Title: AFG1, Protein AFG1, Saccharomyces cerevisiae

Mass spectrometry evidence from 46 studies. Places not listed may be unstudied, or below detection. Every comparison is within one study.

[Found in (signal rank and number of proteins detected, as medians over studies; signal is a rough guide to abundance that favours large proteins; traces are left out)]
  cultured cells — #1900 of 3700 (38 studies, middle half 1600 to 2200)
  colonies — #1700 of 2500 (1 study)

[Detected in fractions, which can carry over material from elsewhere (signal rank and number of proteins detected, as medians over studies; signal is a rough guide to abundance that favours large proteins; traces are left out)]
  cultured cells, mitochondria — #440 of 2000 (6 studies, 140 to 970)

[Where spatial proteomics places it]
  mitochondrion — yeast cells

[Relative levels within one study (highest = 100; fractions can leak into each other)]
  fractions of cultured cells: 3,000 g pellet 100, 1,000 g pellet 79, 6,000 g pellet 29

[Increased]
  Zeocin vs untreated, in wild-type cells — chromatin fraction of alpha-factor G1-arrested Saccharomyces cerevisiae cells — 1.5-fold (n=3)
  ethanol vs glucose as carbon source, wild type — Saccharomyces cerevisiae cells — 2.4-fold (n=4)

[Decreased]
  nitrogen limitation (C/N 50) vs carbon limitation — Saccharomyces cerevisiae chemostat cultures at dilution rate 0.2 per hour — 1.3-fold (n=2)

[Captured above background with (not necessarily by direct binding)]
  UV-crosslinked photoreactive cholesterol pull-down vs non-crosslinked control — cytosol fraction of Saccharomyces cerevisiae enriched for sterol-binding proteins, captured with photoreactive clickable cholesterol — 2.7-fold (n=4)
  DestniID-Odc1 proximity labeling vs empty-vector control — streptavidin pull-downs of desthiobiotin-labeled proteins from Saccharomyces cerevisiae cells — 3.3-fold (n=3)